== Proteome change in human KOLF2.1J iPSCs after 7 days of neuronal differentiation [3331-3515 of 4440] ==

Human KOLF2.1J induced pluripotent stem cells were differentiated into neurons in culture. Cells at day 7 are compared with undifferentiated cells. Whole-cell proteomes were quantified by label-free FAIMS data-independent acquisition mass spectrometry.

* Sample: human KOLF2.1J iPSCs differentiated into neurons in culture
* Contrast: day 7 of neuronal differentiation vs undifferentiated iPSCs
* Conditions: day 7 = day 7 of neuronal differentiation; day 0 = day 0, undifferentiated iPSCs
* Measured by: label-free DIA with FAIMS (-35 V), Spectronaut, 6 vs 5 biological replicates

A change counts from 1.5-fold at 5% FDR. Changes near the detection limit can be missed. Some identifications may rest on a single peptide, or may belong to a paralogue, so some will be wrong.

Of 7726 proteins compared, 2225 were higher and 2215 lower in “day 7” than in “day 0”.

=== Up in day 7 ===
SH3RF1 (E3 ubiquitin-protein ligase SH3RF1): 2x, 6/6 agree, q=0.0003; OSBPL7 (Oxysterol-binding protein-related protein 7): 2x, 5/5 agree, q=0.003; RAB7A (Ras-related protein Rab-7a): 2x, 6/6 agree, q=8e-09; DPY19L1 (Dpy-19 like C-mannosyltransferase 1): 2x, 6/6 agree, q=0.04; FOXRED1 (FAD-dependent oxidoreductase domain-containing protein 1): 2x, 6/6 agree, q=1e-05; SURF4 (Surfeit locus protein 4): 2x, 6/6 agree, q=0.001; PRKAB1 (5'-AMP-activated protein kinase subunit beta-1): 2x, 6/6 agree, q=0.001; SURF1 (Surfeit locus protein 1): 2x, 6/6 agree, q=1e-05; PPFIA1 (PTPRF interacting protein alpha 1): 2x, 6/6 agree, q=9e-08; MCF2L (Guanine nucleotide exchange factor DBS): 2x, 6/6 agree, q=0.002; XPR1 (Solute carrier family 53 member 1): 2x, 6/6 agree, q=0.0002; HACE1 (E3 ubiquitin-protein ligase HACE1): 2x, 5/5 agree, q=0.005; RALA (Ras-related protein Ral-A): 2x, 6/6 agree, q=5e-07; POLB (DNA polymerase beta): 2x, 6/6 agree, q=3e-06; ATP6V1A (V-type proton ATPase catalytic subunit A): 2x, 6/6 agree, q=7e-06; PPP1CB (Serine/threonine-protein phosphatase PP1-beta catalytic subunit): 2x, 6/6 agree, q=5e-05; LINGO1 (Leucine-rich repeat and immunoglobulin-like domain-containing nogo receptor-interacting protein 1): 2x, 6/6 agree, q=3e-06; KLC4 (Kinesin light chain 4): 2x, 6/6 agree, q=3e-06; GCAT (2-amino-3-ketobutyrate coenzyme A ligase, mitochondrial): 2x, 6/6 agree, q=3e-05; FAF2 (FAS-associated factor 2): 2x, 6/6 agree, q=5e-08; ATP7B (Copper-transporting ATPase 2): 2x, 6/6 agree, q=0.0009; GNPAT (Dihydroxyacetone phosphate acyltransferase): 2x, 6/6 agree, q=0.0001; PHIP (PH-interacting protein): 2x, 6/6 agree, q=1e-07; UGGT1 (UDP-glucose:glycoprotein glucosyltransferase 1): 2x, 6/6 agree, q=1e-06; PCDHB5 (Protocadherin beta-5): 2x, 6/6 agree, q=0.0007; MSANTD2 (Myb/SANT-like DNA-binding domain-containing protein 2): 2x, 6/6 agree, q=0.006; KIF3A (Kinesin-like protein KIF3A): 2x, 6/6 agree, q=0.01.
ZBTB17 (Zinc finger and BTB domain-containing protein 17): 2x, 6/6 agree, q=0.007; PCCB (Propionyl-CoA carboxylase beta chain, mitochondrial): 1.9x, 6/6 agree, q=2e-07; FIS1 (Mitochondrial fission 1 protein): 1.9x, 6/6 agree, q=0.0006; CPNE1 (Copine-1): 1.9x, 6/6 agree, q=6e-06; AGPAT2 (1-acyl-sn-glycerol-3-phosphate acyltransferase beta): 1.9x, 5/6 agree, q=0.03; CPT2 (Carnitine O-palmitoyltransferase 2, mitochondrial): 1.9x, 6/6 agree, q=2e-08; CAMSAP2 (Calmodulin-regulated spectrin-associated protein 2): 1.9x, 6/6 agree, q=1e-05; ARMH3 (Armadillo-like helical domain-containing protein 3): 1.9x, 6/6 agree, q=5e-06; VPS53 (Vacuolar protein sorting-associated protein 53 homolog): 1.9x, 6/6 agree, q=0.0008; TPD52 (Tumor protein D52): 1.9x, 6/6 agree, q=0.0009; GFM2 (Ribosome-releasing factor 2, mitochondrial): 1.9x, 6/6 agree, q=1e-07; ZNF280C (Zinc finger protein 280C): 1.9x, 6/6 agree, q=8e-07; PLPP6 (Polyisoprenoid diphosphate/phosphate phosphohydrolase PLPP6): 1.9x, 6/6 agree, q=0.004; CYP51A1 (Lanosterol 14-alpha demethylase): 1.9x, 6/6 agree, q=1e-06; DNAJA4 (DnaJ homolog subfamily A member 4): 1.9x, 6/6 agree, q=0.0003; NDUFA13 (NADH dehydrogenase [ubiquinone] 1 alpha subcomplex subunit 13): 1.9x, 6/6 agree, q=0.0004; TMX3 (Protein disulfide-isomerase TMX3): 1.9x, 6/6 agree, q=2e-06; CDR2L (Cerebellar degeneration-related protein 2-like): 1.9x, 6/6 agree, q=3e-05; RFX3 (Transcription factor RFX3): 1.9x, 6/6 agree, q=0.0003; STAG1 (Cohesin subunit SA-1): 1.9x, 6/6 agree, q=8e-08; SDHA (Succinate dehydrogenase [ubiquinone] flavoprotein subunit, mitochondrial): 1.9x, 6/6 agree, q=1e-07; AP3M2 (AP-3 complex subunit mu-2): 1.9x, 6/6 agree, q=4e-05; ATPAF2 (ATP synthase mitochondrial F1 complex assembly factor 2): 1.9x, 6/6 agree, q=0.001; WDR45 (WD repeat domain phosphoinositide-interacting protein 4): 1.9x, 6/6 agree, q=0.0005; BMPER (BMP-binding endothelial regulator protein): 1.9x, 6/6 agree, q=0.001; SH2B1 (SH2B adapter protein 1): 1.9x, 6/6 agree, q=1e-05; FHOD3 (FH1/FH2 domain-containing protein 3): 1.9x, 6/6 agree, q=0.006.
NME3 (Nucleoside diphosphate kinase 3): 1.9x, 6/6 agree, q=8e-08; ZZEF1 (Zinc finger ZZ-type and EF-hand domain-containing protein 1): 1.9x, 6/6 agree, q=6e-06; AP1M1 (AP-1 complex subunit mu-1): 1.9x, 6/6 agree, q=2e-06; PCMT1 (Protein-L-isoaspartate(D-aspartate) O-methyltransferase): 1.9x, 6/6 agree, q=6e-05; DERL1 (Derlin-1): 1.9x, 6/6 agree, q=2e-05; ADNP (Activity-dependent neuroprotector homeobox protein): 1.9x, 6/6 agree, q=2e-06; EPC1 (Enhancer of polycomb homolog 1): 1.9x, 6/6 agree, q=2e-05; MKRN1 (E3 ubiquitin-protein ligase makorin-1): 1.9x, 6/6 agree, q=0.0005; UNK (RING finger protein unkempt homolog): 1.9x, 6/6 agree, q=0.0001; SUCLG2 (Succinate--CoA ligase [GDP-forming] subunit beta, mitochondrial): 1.9x, 6/6 agree, q=2e-05; GLI4 (Zinc finger protein GLI4): 1.9x, 6/6 agree, q=0.01; MEAK7 (MTOR-associated protein MEAK7): 1.9x, 6/6 agree, q=3e-05; RASA1 (Ras GTPase-activating protein 1): 1.9x, 6/6 agree, q=1e-07; SLC35F6 (Solute carrier family 35 member F6): 1.9x, 6/6 agree, q=0.0001; RIT1 (GTP-binding protein Rit1): 1.9x, 6/6 agree, q=0.04; ZNF362 (Zinc finger protein 362): 1.9x, 6/6 agree, q=5e-05; PPP3CB (Serine/threonine-protein phosphatase 2B catalytic subunit beta isoform): 1.9x, 6/6 agree, q=4e-08; CRTC1 (CREB-regulated transcription coactivator 1): 1.9x, 6/6 agree, q=0.0006; NES (Nestin): 1.9x, 6/6 agree, q=1e-05; BBX (HMG box transcription factor BBX): 1.9x, 6/6 agree, q=0.0003; DOP1A (Protein DOP1A): 1.9x, 6/6 agree, q=0.005; ESD (S-formylglutathione hydrolase): 1.9x, 6/6 agree, q=0.008; INPP4A (Inositol polyphosphate-4-phosphatase type I A): 1.9x, 6/6 agree, q=3e-06; CEP135 (Centrosomal protein of 135 kDa): 1.9x, 2/2 agree, q=0.03; DOCK4 (Dedicator of cytokinesis protein 4): 1.9x, 6/6 agree, q=4e-05; ATG2B (Autophagy-related protein 2 homolog B): 1.9x, 6/6 agree, q=3e-05; ARL15 (ADP-ribosylation factor-like protein 15): 1.9x, 6/6 agree, q=0.0009.
SEMA7A (Semaphorin-7A): 1.9x, 6/6 agree, q=0.002; MARCHF6 (E3 ubiquitin-protein ligase MARCHF6): 1.9x, 4/4 agree, q=0.007; ANKFY1 (Rabankyrin-5): 1.9x, 6/6 agree, q=4e-08; VPS16 (Vacuolar protein sorting-associated protein 16 homolog): 1.9x, 6/6 agree, q=9e-06; ETFA (Electron transfer flavoprotein subunit alpha, mitochondrial): 1.9x, 6/6 agree, q=1e-07; MRPL2 (Large ribosomal subunit protein uL2m): 1.9x, 6/6 agree, q=0.02; AGK (Acylglycerol kinase, mitochondrial): 1.9x, 6/6 agree, q=0.0003; FAM200C (Protein FAM200C): 1.9x, 5/5 agree, q=0.002; GLB1 (Beta-galactosidase): 1.9x, 6/6 agree, q=1e-07; CAMSAP1 (Calmodulin-regulated spectrin-associated protein 1): 1.9x, 6/6 agree, q=2e-07; ARHGAP28 (Rho GTPase-activating protein 28): 1.9x, 6/6 agree, q=0.02.

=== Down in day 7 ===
GRN (Progranulin): 1.9x, 5/5 agree, q=0.003; RIDA (2-iminobutanoate/2-iminopropanoate deaminase): 1.9x, 6/6 agree, q=0.0005; SUGP1 (SURP and G-patch domain-containing protein 1): 1.9x, 6/6 agree, q=0.005; PPIA (Peptidyl-prolyl cis-trans isomerase A): 1.9x, 6/6 agree, q=1e-05; CTH (Cystathionine gamma-lyase): 1.9x, 6/6 agree, q=0.0006; TAF9 (Transcription initiation factor TFIID subunit 9): 1.9x, 6/6 agree, q=0.006; UTP23 (rRNA-processing protein UTP23 homolog): 1.9x, 6/6 agree, q=7e-05; FASTKD2 (FAST kinase domain-containing protein 2, mitochondrial): 1.9x, 6/6 agree, q=5e-06; POLR3E (DNA-directed RNA polymerase III subunit RPC5): 1.9x, 6/6 agree, q=7e-06; TPRKB (EKC/KEOPS complex subunit TPRKB): 1.9x, 4/4 agree, q=0.003; UPF2 (Regulator of nonsense transcripts 2): 1.9x, 6/6 agree, q=1e-06; ZC3H7A (Zinc finger CCCH domain-containing protein 7A): 1.9x, 6/6 agree, q=1e-05; PPP6R3 (Serine/threonine-protein phosphatase 6 regulatory subunit 3): 1.9x, 6/6 agree, q=4e-08; LAMP1 (Lysosome-associated membrane glycoprotein 1): 1.9x, 6/6 agree, q=0.0009; ATL3 (Atlastin-3): 1.9x, 6/6 agree, q=3e-07; LIMS1 (LIM and senescent cell antigen-like-containing domain protein 1): 1.9x, 6/6 agree, q=2e-06; ZC3H4 (Zinc finger CCCH domain-containing protein 4): 1.9x, 6/6 agree, q=1e-05; PRKRIP1 (PRKR-interacting protein 1): 1.9x, 6/6 agree, q=0.0004; SKP1 (S-phase kinase-associated protein 1): 1.9x, 5/6 agree, q=0.01; ATG3 (Ubiquitin-like-conjugating enzyme ATG3): 1.9x, 6/6 agree, q=4e-06; EIF4H (Eukaryotic translation initiation factor 4H): 1.9x, 6/6 agree, q=0.004; GALM (Galactose mutarotase): 1.9x, 6/6 agree, q=1e-06; ICE1 (Little elongation complex subunit 1): 1.9x, 2/2 agree, q=0.01.
RPL5 (Large ribosomal subunit protein uL18): 1.9x, 6/6 agree, q=3e-06; SF1 (Splicing factor 1): 1.9x, 6/6 agree, q=0.0002; HECTD2 (Probable E3 ubiquitin-protein ligase HECTD2): 1.9x, 4/4 agree, q=0.02; C11orf98 (Uncharacterized protein C11orf98): 1.8x, 6/6 agree, q=0.003; DNTTIP2 (Deoxynucleotidyltransferase terminal-interacting protein 2): 1.8x, 6/6 agree, q=3e-06; ANAPC4 (Anaphase-promoting complex subunit 4): 1.8x, 6/6 agree, q=9e-07; AATF (Protein AATF): 1.8x, 6/6 agree, q=7e-07; APIP (Methylthioribulose-1-phosphate dehydratase): 1.8x, 6/6 agree, q=6e-05; KIF14 (Kinesin-like protein KIF14): 1.8x, 6/6 agree, q=0.01; ZW10 (Centromere/kinetochore protein zw10 homolog): 1.8x, 6/6 agree, q=1e-06; METTL2B (tRNA N(3)-cytidine methyltransferase METTL2B): 1.8x, 6/6 agree, q=0.002; CD46 (Membrane cofactor protein): 1.8x, 6/6 agree, q=9e-07; RSRC2 (Arginine/serine-rich coiled-coil protein 2): 1.8x, 6/6 agree, q=0.006; PRRC2A (Protein PRRC2A): 1.8x, 6/6 agree, q=2e-05; ANAPC1 (Anaphase-promoting complex subunit 1): 1.8x, 6/6 agree, q=2e-05; PPP3CA (Protein phosphatase 3 catalytic subunit alpha): 1.8x, 6/6 agree, q=8e-05; PSMG3 (Proteasome assembly chaperone 3): 1.8x, 6/6 agree, q=0.003; NGDN (Neuroguidin): 1.8x, 6/6 agree, q=0.0003; PDAP1 (28 kDa heat- and acid-stable phosphoprotein): 1.8x, 6/6 agree, q=3e-05; ACTR5 (Actin-related protein 5): 1.8x, 6/6 agree, q=1e-07; LYRM4 (LYR motif-containing protein 4): 1.8x, 6/6 agree, q=2e-05; ZNF598 (E3 ubiquitin-protein ligase ZNF598): 1.8x, 6/6 agree, q=1e-06; ALKBH6 (Probable RNA/DNA demethylase ALKBH6): 1.8x, 4/4 agree, q=0.001.
GNL3L (Guanine nucleotide-binding protein-like 3-like protein): 1.8x, 6/6 agree, q=6e-08; POLR3A (DNA-directed RNA polymerase III subunit RPC1): 1.8x, 6/6 agree, q=1e-06; COIL (Coilin): 1.8x, 6/6 agree, q=8e-05; THOC3 (THO complex subunit 3): 1.8x, 6/6 agree, q=0.01; PHF23 (PHD finger protein 23): 1.8x, 6/6 agree, q=9e-05; NIP7 (60S ribosome subunit biogenesis protein NIP7 homolog): 1.8x, 6/6 agree, q=0.0007; UBXN7 (UBX domain-containing protein 7): 1.8x, 6/6 agree, q=3e-06; RCC1 (Regulator of chromosome condensation): 1.8x, 6/6 agree, q=1e-07; DCK (Deoxycytidine kinase): 1.8x, 4/5 agree, q=0.01; PPWD1 (Peptidylprolyl isomerase domain and WD repeat-containing protein 1): 1.8x, 6/6 agree, q=6e-06; CDC26 (Anaphase-promoting complex subunit CDC26): 1.8x, 2/2 agree, q=0.03; SMYD4 (Protein-lysine N-methyltransferase SMYD4): 1.8x, 5/6 agree, q=0.02; DNAJB1 (DnaJ homolog subfamily B member 1): 1.8x, 6/6 agree, q=1e-06; TCEANC2 (Transcription elongation factor A N-terminal and central domain-containing protein 2): 1.8x, 5/5 agree, q=0.002; GIPC1 (PDZ domain-containing protein GIPC1): 1.8x, 6/6 agree, q=0.001; BIN3 (Bridging integrator 3): 1.8x, 6/6 agree, q=0.0006; DDX52 (Probable ATP-dependent RNA helicase DDX52): 1.8x, 6/6 agree, q=0.0002; TRIP11 (Thyroid receptor-interacting protein 11): 1.8x, 6/6 agree, q=0.0001; CANT1 (Soluble calcium-activated nucleotidase 1): 1.8x, 4/4 agree, q=0.005; ETF1 (Eukaryotic peptide chain release factor subunit 1): 1.8x, 6/6 agree, q=5e-06; RPAP3 (RNA polymerase II-associated protein 3): 1.8x, 6/6 agree, q=0.004; HSD17B4 (Peroxisomal multifunctional enzyme type 2): 1.8x, 6/6 agree, q=1e-06; LSM14A (Protein LSM14 homolog A): 1.8x, 6/6 agree, q=0.007.
CDON (Cell adhesion molecule-related/down-regulated by oncogenes): 1.8x, 5/6 agree, q=0.02; CNNM3 (Metal transporter CNNM3): 1.8x, 6/6 agree, q=4e-05; RPL23 (Large ribosomal subunit protein uL14): 1.8x, 6/6 agree, q=3e-05; DPH5 (Diphthine methyl ester synthase): 1.8x, 4/4 agree, q=0.001; EPRS1 (Bifunctional glutamate/proline--tRNA ligase): 1.8x, 6/6 agree, q=4e-05; MIOS (GATOR2 complex protein MIOS): 1.8x, 6/6 agree, q=3e-05; SND1 (Staphylococcal nuclease domain-containing protein 1): 1.8x, 6/6 agree, q=5e-07; SNRPF (Small nuclear ribonucleoprotein F): 1.8x, 6/6 agree, q=0.02; TRMT6 (tRNA (adenine(58)-N(1))-methyltransferase non-catalytic subunit TRM6): 1.8x, 6/6 agree, q=2e-05; ZDHHC13 (Palmitoyltransferase ZDHHC13): 1.8x, 5/5 agree, q=0.002; BCAR1 (Breast cancer anti-estrogen resistance protein 1): 1.8x, 6/6 agree, q=0.001; DNAJC9 (DnaJ homolog subfamily C member 9): 1.8x, 6/6 agree, q=0.02; ARHGAP12 (Rho GTPase-activating protein 12): 1.8x, 6/6 agree, q=1e-05; UIMC1 (BRCA1-A complex subunit RAP80): 1.8x, 6/6 agree, q=0.0002; UBE2G1 (Ubiquitin-conjugating enzyme E2 G1): 1.8x, 6/6 agree, q=0.01; STXBP3 (Syntaxin-binding protein 3): 1.8x, 6/6 agree, q=7e-07; OARD1 (ADP-ribose glycohydrolase OARD1): 1.8x, 6/6 agree, q=0.0002; RPF1 (Ribosome production factor 1): 1.8x, 6/6 agree, q=7e-05; WTAP (Pre-mRNA-splicing regulator WTAP): 1.8x, 6/6 agree, q=0.0006; SCLY (Selenocysteine lyase): 1.8x, 6/6 agree, q=9e-06; CAPRIN1 (Caprin-1): 1.8x, 6/6 agree, q=2e-05; EML5 (Echinoderm microtubule-associated protein-like 5): 1.8x, 4/4 agree, q=0.01; RBM34 (RNA-binding protein 34): 1.8x, 6/6 agree, q=5e-06.
MGMT (Methylated-DNA--protein-cysteine methyltransferase): 1.8x, 6/6 agree, q=0.002.